**RHTO_05117, Peroxiredoxin (Alkyl hydroperoxide reductase subunit C) in Rhodotorula toruloides [M7WWF7]**

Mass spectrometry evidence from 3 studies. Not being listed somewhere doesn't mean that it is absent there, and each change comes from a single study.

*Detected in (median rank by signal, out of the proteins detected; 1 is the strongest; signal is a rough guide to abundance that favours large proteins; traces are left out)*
cultured cells | rank 170 of 2800 (3 studies, 66 to 640)

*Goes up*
adapted strain with 20 mmol/L H2O2 (171 h) vs parental strain without H2O2 (168 h), both in late stationary phase, in Rhodotorula toruloides cells grown on xylose in batch bioreactors: 2.8x (n=3)

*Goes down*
xylose vs glucose as sole carbon source, in Rhodotorula toruloides CBS 14 cells grown in batch bioreactor cultures under nitrogen limitation: 2x (n=3)
120 h stationary phase vs 48 h exponential phase, in Rhodotorula toruloides cells grown on xylose in batch bioreactors: 2.2x (n=3)
168 h late stationary phase vs 48 h exponential phase, in Rhodotorula toruloides cells grown on xylose in batch bioreactors: 2.9x (n=3)